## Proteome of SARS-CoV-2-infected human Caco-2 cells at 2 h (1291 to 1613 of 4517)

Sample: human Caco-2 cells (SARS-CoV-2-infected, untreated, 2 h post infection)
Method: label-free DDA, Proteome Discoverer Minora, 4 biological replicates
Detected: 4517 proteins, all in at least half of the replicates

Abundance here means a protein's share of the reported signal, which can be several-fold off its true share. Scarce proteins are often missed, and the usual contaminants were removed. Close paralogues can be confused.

rank	gene	protein id	protein name	share (ppm)
1291	SNRPE	P62304	Small nuclear ribonucleoprotein E	110
1292	ECH1	Q13011	Delta(3,5)-Delta(2,4)-dienoyl-CoA isomerase, mitochondrial	110
1293	PWP2	Q15269	Periodic tryptophan protein 2 homolog	110
1294	CSRP1	P21291	Cysteine and glycine-rich protein 1	110
1295	NOP53	Q9NZM5	Ribosome biogenesis protein NOP53	110
1296	PYCR2	Q96C36	Pyrroline-5-carboxylate reductase 2	110
1297	ECHDC1	Q9NTX5	Ethylmalonyl-CoA decarboxylase	110
1298	CLTB	P09497	Clathrin light chain B	110
1299	NAPA	P54920	Alpha-soluble NSF attachment protein	110
1300	SCARB2	Q14108	Lysosome membrane protein 2	110
1301	SUPV3L1	Q8IYB8	ATP-dependent RNA helicase SUPV3L1, mitochondrial	110
1302	LRP2	P98164	Low-density lipoprotein receptor-related protein 2	110
1303	MAGOH	P61326	Protein mago nashi homolog	110
1304	DENR	O43583	Density-regulated protein	110
1305	SMS	P52788	Spermine synthase	110
1306	PABPN1	Q86U42	Polyadenylate-binding protein 2	110
1307	AIP	O00170	AH receptor-interacting protein	110
1308	SPTY2D1	Q68D10	Protein SPT2 homolog	110
1309	MANF	P55145	Mesencephalic astrocyte-derived neurotrophic factor	110
1310	ATL3	Q6DD88	Atlastin-3	110
1311	RIF1	Q5UIP0	Telomere-associated protein RIF1	110
1312	NUFIP2	Q7Z417	FMR1-interacting protein NUFIP2	110
1313	ARPC5L	Q9BPX5	Actin-related protein 2/3 complex subunit 5-like protein	110
1314	IPO9	Q96P70	Importin-9	110
1315	NDUFS3	O75489	NADH dehydrogenase [ubiquinone] iron-sulfur protein 3, mitochondrial	110
1316	SH3GL1	Q99961	Endophilin-A2	110
1317	NAA10	P41227	N-alpha-acetyltransferase 10	110
1318	RECQL	P46063	ATP-dependent DNA helicase Q1	110
1319	PFDN6	O15212	Prefoldin subunit 6	110
1320	ADD3	Q9UEY8	Gamma-adducin	110
1321	PRXL2A	Q9BRX8	Peroxiredoxin-like 2A	110
1322	U2AF1	Q01081	Splicing factor U2AF 35 kDa subunit	110
1323	TMED7	Q9Y3B3	Transmembrane emp24 domain-containing protein 7	110
1324	PCCA	P05165	Propionyl-CoA carboxylase alpha chain, mitochondrial	110
1325	CAMK2D	Q13557	Calcium/calmodulin-dependent protein kinase type II subunit delta	110
1326	ACOT7	O00154	Cytosolic acyl coenzyme A thioester hydrolase	110
1327	SLC27A2	O14975	Long-chain fatty acid transport protein 2	110
1328	BCCIP	Q9P287	BRCA2 and CDKN1A-interacting protein	110
1329	EIF4A2	Q14240	Eukaryotic initiation factor 4A-II	110
1330	DDX54	Q8TDD1	ATP-dependent RNA helicase DDX54	110
1331	PAPOLA	P51003	Poly(A) polymerase alpha	110
1332	BYSL	Q13895	Bystin	110
1333	HEBP1	Q9NRV9	Heme-binding protein 1	110
1334	NFS1	Q9Y697	Cysteine desulfurase	110
1335	SGTA	O43765	Small glutamine-rich tetratricopeptide repeat-containing protein alpha	110
1336	PDIA5	Q14554	Protein disulfide-isomerase A5	110
1337	AASDHPPT	Q9NRN7	L-aminoadipate-semialdehyde dehydrogenase-phosphopantetheinyl transferase	100
1338	NUP50	Q9UKX7	Nuclear pore complex protein Nup50	100
1339	COLGALT1	Q8NBJ5	Procollagen galactosyltransferase 1	100
1340	SQOR	Q9Y6N5	Sulfide:quinone oxidoreductase, mitochondrial	100
1341	MAP7	Q14244	Ensconsin	100
1342	USP39	Q53GS9	Ubiquitin carboxyl-terminal hydrolase 39	100
1343	TRIP13	Q15645	Pachytene checkpoint protein 2 homolog	100
1344	NSF	P46459	Vesicle-fusing ATPase	100
1345	RBM28	Q9NW13	RNA-binding protein 28	100
1346	PPP1CA	P62136	Serine/threonine-protein phosphatase PP1-alpha catalytic subunit	100
1347	RDH11	Q8TC12	Retinol dehydrogenase 11	100
1348	SPINT1	O43278	Kunitz-type protease inhibitor 1	100
1349	ACY1	Q03154	Aminoacylase-1	100
1350	DDAH2	O95865	Putative hydrolase DDAH2	100
1351	MRPL15	Q9P015	Large ribosomal subunit protein uL15m	100
1352	AFDN	P55196	Afadin	100
1353	SLC25A24	Q6NUK1	Mitochondrial adenyl nucleotide antiporter SLC25A24	100
1354	ZPR1	O75312	Zinc finger protein ZPR1	100
1355	DNAJC8	O75937	DnaJ homolog subfamily C member 8	100
1356	DAZAP1	Q96EP5	DAZ-associated protein 1	100
1357	SF3B6	Q9Y3B4	Splicing factor 3B subunit 6	100
1358	EIF3K	Q9UBQ5	Eukaryotic translation initiation factor 3 subunit K	100
1359	GALE	Q14376	UDP-glucose 4-epimerase	100
1360	VAV2	P52735	Guanine nucleotide exchange factor VAV2	100
1361	TCEA1	P23193	Transcription elongation factor A protein 1	100
1362	MRPS31	Q92665	Small ribosomal subunit protein mS31	100
1363	SMARCA4	P51532	SWI/SNF-related matrix-associated actin-dependent regulator of chromatin subfamily A member 4	100
1364	KRR1	Q13601	KRR1 small subunit processome component homolog	100
1365	VBP1	P61758	Prefoldin subunit 3	100
1366	COPS6	Q7L5N1	COP9 signalosome complex subunit 6	100
1367	SSR4	P51571	Translocon-associated protein subunit delta	100
1368	ATP5F1D	P30049	ATP synthase F(1) complex subunit delta, mitochondrial	100
1369	PTPA	Q15257	Serine/threonine-protein phosphatase 2A activator	100
1370	GAR1	Q9NY12	H/ACA ribonucleoprotein complex subunit 1	99
1371	HAT1	O14929	Histone acetyltransferase type B catalytic subunit	99
1372	GBF1	Q92538	Golgi-specific brefeldin A-resistance guanine nucleotide exchange factor 1	99
1373	CUL4B	Q13620	Cullin-4B	99
1374	DDI2	Q5TDH0	Protein DDI1 homolog 2	98
1375	RBBP7	Q16576	Histone-binding protein RBBP7	98
1376	ACOT13	Q9NPJ3	Acyl-coenzyme A thioesterase 13	98
1377	TOMM22	Q9NS69	Mitochondrial import receptor subunit TOM22 homolog	98
1378	SRI	P30626	Sorcin	98
1379	HIBADH	P31937	3-hydroxyisobutyrate dehydrogenase, mitochondrial	98
1380	EIF3M	Q7L2H7	Eukaryotic translation initiation factor 3 subunit M	97
1381	GNL1	P36915	Guanine nucleotide-binding protein-like 1	97
1382	SEC13	P55735	Protein SEC13 homolog	97
1383	LSR	Q86X29	Lipolysis-stimulated lipoprotein receptor	97
1384	NSUN5	Q96P11	28S rRNA (cytosine-C(5))-methyltransferase	97
1385	PITRM1	Q5JRX3	Presequence protease, mitochondrial	97
1386	CPSF1	Q10570	Cleavage and polyadenylation specificity factor subunit 1	97
1387	OGFR	Q9NZT2	Opioid growth factor receptor	97
1388	NAGK	Q9UJ70	N-acetyl-D-glucosamine kinase	97
1389	GNS	P15586	N-acetylglucosamine-6-sulfatase	97
1390	WDFY1	Q8IWB7	WD repeat and FYVE domain-containing protein 1	97
1391	RALB	P11234	Ras-related protein Ral-B	97
1392	CBX5	P45973	Chromobox protein homolog 5	96
1393	ABCD3	P28288	ATP-binding cassette sub-family D member 3	96
1394	LSM14A	Q8ND56	Protein LSM14 homolog A	96
1395	BRIX1	Q8TDN6	Ribosome biogenesis protein BRX1 homolog	96
1396	ZW10	O43264	Centromere/kinetochore protein zw10 homolog	96
1397	AUP1	Q9Y679	Lipid droplet-regulating VLDL assembly factor AUP1	96
1398	SURF6	O75683	Surfeit locus protein 6	96
1399	PITPNB	P48739	Phosphatidylinositol transfer protein beta isoform	95
1400	PGM2	Q96G03	Phosphopentomutase	95
1401	DIABLO	Q9NR28	Diablo IAP-binding mitochondrial protein	95
1402	NDRG3	Q9UGV2	Protein NDRG3	95
1403	NUP37	Q8NFH4	Nucleoporin Nup37	95
1404	NLN	Q9BYT8	Neurolysin, mitochondrial	95
1405	LYPLA1	O75608	Acyl-protein thioesterase 1	94
1406	TM9SF2	Q99805	Transmembrane 9 superfamily member 2	94
1407	PRKRA	O75569	Interferon-inducible double-stranded RNA-dependent protein kinase activator A	94
1408	PMM2	O15305	Phosphomannomutase 2	94
1409	ANK3	Q12955	Ankyrin-3	94
1410	DDC	P20711	Aromatic-L-amino-acid decarboxylase	94
1411	NIBAN2	Q96TA1	Protein Niban 2	94
1412	DCPS	Q96C86	m7GpppX diphosphatase	93
1413	ATP5F1EP2	Q5VTU8	ATP synthase subunit epsilon-like protein, mitochondrial	93
1414	DDX56	Q9NY93	Probable ATP-dependent RNA helicase DDX56	93
1415	ATAD3A	Q9NVI7	ATPase family AAA domain-containing protein 3A	93
1416	PACSIN3	Q9UKS6	Protein kinase C and casein kinase substrate in neurons protein 3	93
1417	PPP6C	O00743	Serine/threonine-protein phosphatase 6 catalytic subunit	93
1418	FOXK1	P85037	Forkhead box protein K1	92
1419	KGD4	P82909	Alpha-ketoglutarate dehydrogenase component 4	92
1420	ACSS2	Q9NR19	Acetyl-coenzyme A synthetase, cytoplasmic	92
1421	GNB2	P62879	Guanine nucleotide-binding protein G(I)/G(S)/G(T) subunit beta-2	92
1422	PDCD10	Q9BUL8	Programmed cell death protein 10	92
1423	BAG2	O95816	BAG family molecular chaperone regulator 2	92
1424	OCIAD1	Q9NX40	OCIA domain-containing protein 1	92
1425	LYAR	Q9NX58	Cell growth-regulating nucleolar protein	92
1426	MRPL9	Q9BYD2	Large ribosomal subunit protein bL9m	92
1427	CPSF2	Q9P2I0	Cleavage and polyadenylation specificity factor subunit 2	92
1428	COASY	Q13057	Bifunctional coenzyme A synthase	91
1429	MRPS34	P82930	Small ribosomal subunit protein mS34	91
1430	EMG1	Q92979	Ribosomal RNA small subunit methyltransferase NEP1	91
1431	ACAA1	P09110	3-ketoacyl-CoA thiolase, peroxisomal	91
1432	CPSF3	Q9UKF6	Cleavage and polyadenylation specificity factor subunit 3	91
1433	FAM162A	Q96A26	Protein FAM162A	91
1434	CLPB	Q9H078	Mitochondrial disaggregase	91
1435	MRPL28	Q13084	Large ribosomal subunit protein bL28m	91
1436	WDR36	Q8NI36	WD repeat-containing protein 36	91
1437	NXF1	Q9UBU9	Nuclear RNA export factor 1	91
1438	PSME4	Q14997	Proteasome activator complex subunit 4	91
1439	MRPL45	Q9BRJ2	Large ribosomal subunit protein mL45	91
1440	SRSF11	Q05519	Serine/arginine-rich splicing factor 11	91
1441	CUL1	Q13616	Cullin-1	90
1442	NADK2	Q4G0N4	NAD kinase 2, mitochondrial	90
1443	VTA1	Q9NP79	Vacuolar protein sorting-associated protein VTA1 homolog	90
1444	DDX50	Q9BQ39	ATP-dependent RNA helicase DDX50	90
1445	UTP14A	Q9BVJ6	U3 small nucleolar RNA-associated protein 14 homolog A	90
1446	ERAP1	Q9NZ08	Endoplasmic reticulum aminopeptidase 1	90
1447	MRPL13	Q9BYD1	Large ribosomal subunit protein uL13m	90
1448	RTN3	O95197	Reticulon-3	90
1449	PGM1	P36871	Phosphoglucomutase-1	90
1450	ARMT1	Q9H993	Damage-control phosphatase ARMT1	90
1451	PRKAG1	P54619	5'-AMP-activated protein kinase subunit gamma-1	89
1452	TXLNA	P40222	Alpha-taxilin	89
1453	RSF1	Q96T23	Remodeling and spacing factor 1	89
1454	ACTL6A	O96019	Actin-like protein 6A	89
1455	EPS8	Q12929	Epidermal growth factor receptor kinase substrate 8	89
1456	GRSF1	Q12849	G-rich sequence factor 1	88
1457	ILVBL	A1L0T0	2-hydroxyacyl-CoA lyase 2	88
1458	TIMM13	Q9Y5L4	Mitochondrial import inner membrane translocase subunit Tim13	88
1459	CISD2	Q8N5K1	CDGSH iron-sulfur domain-containing protein 2	88
1460	ASCC3	Q8N3C0	Activating signal cointegrator 1 complex subunit 3	88
1461	ATP6V1E1	P36543	V-type proton ATPase subunit E 1	88
1462	NFU1	Q9UMS0	NFU1 iron-sulfur cluster scaffold homolog, mitochondrial	88
1463	MRPL49	Q13405	Large ribosomal subunit protein mL49	88
1464	PSMF1	Q92530	Proteasome inhibitor PI31 subunit	88
1465	UACA	Q9BZF9	Uveal autoantigen with coiled-coil domains and ankyrin repeats	87
1466	BAZ1B	Q9UIG0	Tyrosine-protein kinase BAZ1B	87
1467	WDR43	Q15061	WD repeat-containing protein 43	87
1468	RAB1B	Q9H0U4	Ras-related protein Rab-1B	87
1469	ANP32E	Q9BTT0	Acidic leucine-rich nuclear phosphoprotein 32 family member E	87
1470	TOMM20	Q15388	Mitochondrial import receptor subunit TOM20 homolog	87
1471	PRPF3	O43395	U4/U6 small nuclear ribonucleoprotein Prp3	87
1472	NCKAP1	Q9Y2A7	Nck-associated protein 1	86
1473	HMOX2	P30519	Heme oxygenase 2	86
1474	DAD1	P61803	Dolichyl-diphosphooligosaccharide--protein glycosyltransferase subunit DAD1	86
1475	RAD21	O60216	Double-strand-break repair protein rad21 homolog	86
1476	NDUFAF2	Q8N183	NADH dehydrogenase [ubiquinone] 1 alpha subcomplex assembly factor 2	86
1477	LUC7L	Q9NQ29	Putative RNA-binding protein Luc7-like 1	86
1478	RRP9	O43818	U3 small nucleolar RNA-interacting protein 2	86
1479	MMS19	Q96T76	MMS19 nucleotide excision repair protein homolog	86
1480	POGLUT3	Q7Z4H8	Protein O-glucosyltransferase 3	86
1481	WDR18	Q9BV38	WD repeat-containing protein 18	86
1482	UTP18	Q9Y5J1	U3 small nucleolar RNA-associated protein 18 homolog	86
1483	PARD6B	Q9BYG5	Partitioning defective 6 homolog beta	85
1484	SRRM1	Q8IYB3	Serine/arginine repetitive matrix protein 1	85
1485	HSPA14	Q0VDF9	Heat shock 70 kDa protein 14	85
1486	COMT	P21964	Catechol O-methyltransferase	85
1487	GGCT	O75223	Gamma-glutamylcyclotransferase	85
1488	MAT2B	Q9NZL9	Methionine adenosyltransferase 2 subunit beta	85
1489	HGS	O14964	Hepatocyte growth factor-regulated tyrosine kinase substrate	85
1490	TBL3	Q12788	Transducin beta-like protein 3	85
1491	KPNA4	O00629	Importin subunit alpha-3	85
1492	PBDC1	Q9BVG4	Protein PBDC1	85
1493	MRPL4	Q9BYD3	Large ribosomal subunit protein uL4m	85
1494	UNC45A	Q9H3U1	Protein unc-45 homolog A	85
1495	VPS33A	Q96AX1	Vacuolar protein sorting-associated protein 33A	85
1496	SHPK	Q9UHJ6	Sedoheptulokinase	85
1497	YLPM1	P49750	YLP motif-containing protein 1	84
1498	MRPS2	Q9Y399	Small ribosomal subunit protein uS2m	84
1499	BOLA2	Q9H3K6	BolA-like protein 2	84
1500	NLRP2	Q9NX02	NACHT, LRR and PYD domains-containing protein 2	84
1501	SRPRA	P08240	Signal recognition particle receptor subunit alpha	83
1502	PPID	Q08752	Peptidyl-prolyl cis-trans isomerase D	83
1503	SRPK1	Q96SB4	SRSF protein kinase 1	83
1504	UQCRQ	O14949	Cytochrome b-c1 complex subunit 8	83
1505	RPA3	P35244	Replication protein A 14 kDa subunit	83
1506	CCDC86	Q9H6F5	Coiled-coil domain-containing protein 86	83
1507	USP9X	Q93008	Ubiquitin carboxyl-terminal hydrolase 9X	83
1508	SMCHD1	A6NHR9	Structural maintenance of chromosomes flexible hinge domain-containing protein 1	83
1509	FAM120A	Q9NZB2	Constitutive coactivator of PPAR-gamma-like protein 1	82
1510	RAB1A	P62820	Ras-related protein Rab-1A	82
1511	RRP1	P56182	Ribosomal RNA processing protein 1 homolog A	82
1512	SLC25A10	Q9UBX3	Mitochondrial dicarboxylate carrier	82
1513	UBE2Z	Q9H832	Ubiquitin-conjugating enzyme E2 Z	82
1514	PAPSS1	O43252	Bifunctional 3'-phosphoadenosine 5'-phosphosulfate synthase 1	82
1515	EPHX1	P07099	Epoxide hydrolase 1	82
1516	RFC3	P40938	Replication factor C subunit 3	82
1517	CADM1	Q9BY67	Cell adhesion molecule 1	82
1518	NPTN	Q9Y639	Neuroplastin	82
1519	PPT1	P50897	Palmitoyl-protein thioesterase 1	82
1520	AKAP1	Q92667	A-kinase anchor protein 1, mitochondrial	82
1521	FKBP10	Q96AY3	Peptidyl-prolyl cis-trans isomerase FKBP10	81
1522	TNPO3	Q9Y5L0	Transportin-3	81
1523	NIT1	Q86X76	Deaminated glutathione amidase	81
1524	PON2	Q15165	Serum paraoxonase/arylesterase 2	81
1525	MRPL46	Q9H2W6	Large ribosomal subunit protein mL46	81
1526	SARS2	Q9NP81	Serine--tRNA ligase, mitochondrial	81
1527	POLDIP3	Q9BY77	Polymerase delta-interacting protein 3	81
1528	TOMM7	Q9P0U1	Mitochondrial import receptor subunit TOM7 homolog	81
1529	MTX1	Q13505	Metaxin-1	81
1530	POLR2A	P24928	DNA-directed RNA polymerase II subunit RPB1	81
1531	MRPS5	P82675	Small ribosomal subunit protein uS5m	81
1532	DECR1	Q16698	2,4-dienoyl-CoA reductase [(3E)-enoyl-CoA-producing], mitochondrial	80
1533	PRCP	P42785	Lysosomal Pro-X carboxypeptidase	80
1534	MRPS9	P82933	Small ribosomal subunit protein uS9m	80
1535	SUMO2	P61956	Small ubiquitin-related modifier 2	80
1536	DDX24	Q9GZR7	ATP-dependent RNA helicase DDX24	80
1537	TAF15	Q92804	TATA-binding protein-associated factor 2N	80
1538	SLC39A14	Q15043	Metal cation symporter ZIP14	80
1539	HLA-A	P04439	HLA class I histocompatibility antigen, A alpha chain	80
1540	PDS5B	Q9NTI5	Sister chromatid cohesion protein PDS5 homolog B	80
1541	BLMH	Q13867	Bleomycin hydrolase	79
1542	RNPS1	Q15287	RNA-binding protein with serine-rich domain 1	79
1543	MACF1	Q9UPN3	Microtubule-actin cross-linking factor 1, isoforms 1/2/3/4/5	79
1544	M6PR	P20645	Cation-dependent mannose-6-phosphate receptor	79
1545	ELOVL1	Q9BW60	Very long chain fatty acid elongase 1	79
1546	RBM17	Q96I25	Splicing factor 45	79
1547	LAMP2	P13473	Lysosome-associated membrane glycoprotein 2	79
1548	AP2M1	Q96CW1	AP-2 complex subunit mu	79
1549	ERCC2	P18074	General transcription and DNA repair factor IIH helicase subunit XPD	79
1550	NUP107	P57740	Nuclear pore complex protein Nup107	79
1551	ITCH	Q96J02	E3 ubiquitin-protein ligase Itchy homolog	79
1552	AKR7A2	O43488	Aflatoxin B1 aldehyde reductase member 2	79
1553	EXOSC10	Q01780	Exosome complex component 10	79
1554	CISD1	Q9NZ45	CDGSH iron-sulfur domain-containing protein 1	78
1555	ECI2	O75521	Enoyl-CoA delta isomerase 2	78
1556	CERS2	Q96G23	Ceramide synthase 2	78
1557	PRKACA	P17612	cAMP-dependent protein kinase catalytic subunit alpha	78
1558	KDM3B	Q7LBC6	Lysine-specific demethylase 3B	78
1559	SZRD1	Q7Z422	SUZ RNA-binding domain-containing	78
1560	EWSR1	Q01844	RNA-binding protein EWS	78
1561	POF1B	Q8WVV4	Protein POF1B	78
1562	UBTF	P17480	Nucleolar transcription factor 1	78
1563	FBXO22	Q8NEZ5	F-box only protein 22	78
1564	NEK9	Q8TD19	Serine/threonine-protein kinase Nek9	78
1565	EPHA2	P29317	Ephrin type-A receptor 2	77
1566	POLR2E	P19388	DNA-directed RNA polymerases I, II, and III subunit RPABC1	77
1567	UAP1L1	Q3KQV9	UDP-N-acetylhexosamine pyrophosphorylase-like protein 1	77
1568	WDR5	P61964	WD repeat-containing protein 5	77
1569	POLD1	P28340	DNA polymerase delta catalytic subunit	77
1570	DCK	P27707	Deoxycytidine kinase	77
1571	HSPBP1	Q9NZL4	Hsp70-binding protein 1	77
1572	PLRG1	O43660	Pleiotropic regulator 1	77
1573	PDCD4	Q53EL6	Programmed cell death protein 4	77
1574	XPOT	O43592	Exportin-T	77
1575	NUP160	Q12769	Nuclear pore complex protein Nup160	77
1576	PTGES2	Q9H7Z7	Prostaglandin E synthase 2	76
1577	TRIR	Q9BQ61	Telomerase RNA component interacting RNase	76
1578	KIF4A	O95239	Chromosome-associated kinesin KIF4A	76
1579	CENPV	Q7Z7K6	Centromere protein V	76
1580	CFL2	Q9Y281	Cofilin-2	76
1581	THYN1	Q9P016	Thymocyte nuclear protein 1	76
1582	AP2A2	O94973	AP-2 complex subunit alpha-2	76
1583	RCN2	Q14257	Reticulocalbin-2	76
1584	HGD	Q93099	Homogentisate 1,2-dioxygenase	76
1585	HNRNPH2	P55795	Heterogeneous nuclear ribonucleoprotein H2	76
1586	NDUFB10	O96000	NADH dehydrogenase [ubiquinone] 1 beta subcomplex subunit 10	76
1587	CSNK2A2	P19784	Casein kinase II subunit alpha'	76
1588	PALS2	Q9NZW5	Protein PALS2	76
1589	ARID3A	Q99856	AT-rich interactive domain-containing protein 3A	75
1590	GRWD1	Q9BQ67	Glutamate-rich WD repeat-containing protein 1	75
1591	PIGT	Q969N2	GPI-anchor transamidase component PIGT	75
1592	SQSTM1	Q13501	Sequestosome-1	75
1593	TPM1	P09493	Tropomyosin alpha-1 chain	75
1594	DHRS7	Q9Y394	Dehydrogenase/reductase SDR family member 7	75
1595	ARAP1	Q96P48	Arf-GAP with Rho-GAP domain, ANK repeat and PH domain-containing protein 1	75
1596	SNX12	Q9UMY4	Sorting nexin-12	75
1597	SAFB2	Q14151	Scaffold attachment factor B2	75
1598	GDA	Q9Y2T3	Guanine deaminase	75
1599	MRPS35	P82673	Small ribosomal subunit protein mS35	74
1600	PBK	Q96KB5	Lymphokine-activated killer T-cell-originated protein kinase	74
1601	ELAC2	Q9BQ52	Zinc phosphodiesterase ELAC protein 2	74
1602	MRPL44	Q9H9J2	Large ribosomal subunit protein mL44	74
1603	CTSC	P53634	Dipeptidyl peptidase 1	74
1604	RTF1	Q92541	RNA polymerase-associated protein RTF1 homolog	74
1605	ZNF326	Q5BKZ1	DBIRD complex subunit ZNF326	74
1606	TMEM43	Q9BTV4	Transmembrane protein 43	74
1607	GSPT1	P15170	Eukaryotic peptide chain release factor GTP-binding subunit ERF3A	74
1608	CTSZ	Q9UBR2	Cathepsin Z	74
1609	WDR33	Q9C0J8	pre-mRNA 3' end processing protein WDR33	74
1610	UBE3A	Q05086	Ubiquitin-protein ligase E3A	74
1611	NOL10	Q9BSC4	Nucleolar protein 10	74
1612	NUP54	Q7Z3B4	Nucleoporin p54	73
1613	SKIC8	Q9GZS3	Superkiller complex protein 8	73